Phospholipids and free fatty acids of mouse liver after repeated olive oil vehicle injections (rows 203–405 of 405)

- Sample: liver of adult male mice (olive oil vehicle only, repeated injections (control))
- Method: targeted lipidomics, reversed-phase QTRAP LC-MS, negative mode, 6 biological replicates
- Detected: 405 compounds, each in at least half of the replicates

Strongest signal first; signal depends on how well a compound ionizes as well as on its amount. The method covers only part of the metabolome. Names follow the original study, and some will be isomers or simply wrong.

- PE P-18:1/18:1
- PS 20:0_16:1
- PE 18:1/16:1
- PE P-18:1/16:0 — detected in 5 of 6
- PE 18:0/16:1
- PE 18:1/20:5 — detected in 5 of 6
- LPC 20:3
- LPE 22:6
- PS 18:2_22:6
- PG 18:2_22:6
- PI 18:0_22:4
- PI 18:0_18:1
- PE P-18:2/18:2
- PI 18:0_22:5
- PC 18:0/20:1
- LPC 16:1
- PE P-16:0/20:1
- PA 18:1/18:2
- PG 14:0_20:4
- PS 18:1_18:2
- PI 18:1_18:1
- PA 18:1_18:1
- PG 16:0_18:0
- PS 14:0_18:2
- PE 18:2/20:2
- LPC 20:0
- PC 18:2_20:1
- PC 18:0/20:0
- PE O-18:0/20:3
- PA 18:0/22:5
- PG 16:0_20:5
- PA 20:0/22:6
- PS 18:1_16:1
- PS 18:0_22:4
- PC 18:2_20:2
- PE 18:1/22:4
- PA 20:0/22:5
- PI 20:0_16:1
- PE P-18:1/22:6
- PI 18:0/20:2
- PI 18:0_20:5
- PA 16:0_18:1
- PA 20:0/18:1
- LPC 18:3
- LPC 22:6
- PE 18:2/20:3
- PE P-16:1/18:1
- PI 18:2_18:2
- LPE 16:1
- PS 18:1_20:4
- FA 14:1
- PE O-18:0/22:5
- PC 18:1_22:5
- PE O-16:0/18:1
- PE 18:1/20:2
- PG 18:0_20:4
- PC 20:0_18:1
- PS 14:0_20:4
- PS 18:0_20:2
- PG 18:0_18:0
- PS 20:0_18:3 — detected in 5 of 6
- PI 14:0_20:4
- LPI 16:0
- PE P-16:0/16:0
- PG 18:1_22:6 — detected in 5 of 6
- PI 14:0_18:2
- PE P-18:2/20:4
- LPE 20:1
- PA 18:0_22:6
- PC 14:0/22:6
- PA 16:0_18:2
- LPE 20:3
- PE P-18:0/16:0
- PI 18:1_20:3
- PE P-18:1/22:5
- PS 18:2_20:3
- PG 18:2_20:4
- PG 18:1_20:4
- PG 14:0_22:6
- PE 14:0/18:2
- LPI 20:4
- PA 20:0/20:3
- PE P-18:0/20:1
- PE P-16:0/20:2
- PC 20:0_22:6
- PG 20:0_20:4
- PE O-18:0/16:0
- PG 18:0_20:2
- LPI 20:1
- PE O-16:0/22:5
- PG 16:0/22:6
- PE 18:2/22:5
- PS 16:0_20:1
- PG 16:0_16:0
- PS 18:0_18:3
- PS 20:0_20:3
- PC 18:1_20:5
- PI 16:0_22:6
- PA 18:0/20:3
- PC 14:0/20:4
- PC 18:1/20:1
- PG 16:0_20:3
- PG 20:0_18:1
- PS 18:1_18:1
- PS 18:2_18:3
- PI 16:0_22:5
- PE O-18:0/20:1
- PS 18:2_22:5
- PE P-18:1/18:0
- PI 18:2_20:4
- PA 14:0/18:1
- PE P-18:1/20:3
- PI 18:0_18:3
- PE O-16:0/20:1
- PG 14:0_20:5
- PE O-16:0/22:6
- PC 18:1/20:2
- PI 14:0_18:1
- PS 18:0_14:0
- PC 18:2_20:5
- PG 18:1_22:4
- PS 18:2_22:4
- PC 20:0_20:3
- PG 14:0_18:1
- LPS 18:0
- PG 18:0_20:3
- PA 18:0_20:1
- PS 14:0_18:1
- LPC 20:1
- PG 18:2_22:5
- PS 18:2_20:5
- PS 20:0_22:5
- LPE 22:5
- PE 18:2/22:4
- PG 16:0_16:1
- PS 18:1_22:4
- PA 16:0/18:0
- PE P-18:1/20:1
- PC 18:0/14:0
- PE P-18:0/20:2
- LPE 18:3
- PE P-18:0/16:1
- PG 20:0_16:1
- PG 18:1_20:3
- PE P-16:0/16:1
- PG 18:2_22:4
- PA 14:0/18:2
- PC 18:1_22:4
- PG 20:0_20:3
- PE O-16:0/20:5
- LPE 22:4
- LPE 20:2
- PA 18:2/20:4
- PG 20:0_22:6
- PG 18:2_20:3
- PI 16:0_16:0
- PC 14:0/20:3
- PS 18:1_22:6
- PE O-18:0/16:1
- LPC 20:2
- PE P-18:0/20:5
- LPC 22:5
- LPS 16:0
- PE P-16:0/20:5
- PA 20:0/20:1
- PE 14:0/18:1
- PI 18:2_20:1
- PG 18:2_18:3
- PA 18:0/20:2
- PA 18:1/16:1
- PG 18:0_20:0
- PS 16:0_18:1
- PA 18:0/20:0
- PG 14:0_22:5
- PI 20:0_20:1
- PE 14:0/20:4
- LPC 14:0 — detected in 4 of 6
- PC 14:0/22:4
- PC 18:2_22:4
- PE P-18:1/20:2
- PG 18:1_20:1
- PG 18:1_18:3
- LPI 18:2
- PG 20:0_22:4
- PI 18:1_18:3
- PG 18:2_20:2
- PE O-16:0/20:2
- LPG 18:2
- PS 20:0_20:2
- PE 14:0/22:6
- LPE 20:5
- PE P-18:1/16:1
- PI 18:0_16:1
- PE 16:0/14:0
- LPS 18:2
- PG 18:1_20:5
- PE O-18:0/20:2
- LPI 20:3
- PA 18:2/20:2
- LPC 20:5
- PS 14:0_22:5
- LPG 18:0 — detected in 3 of 6
- LPG 18:1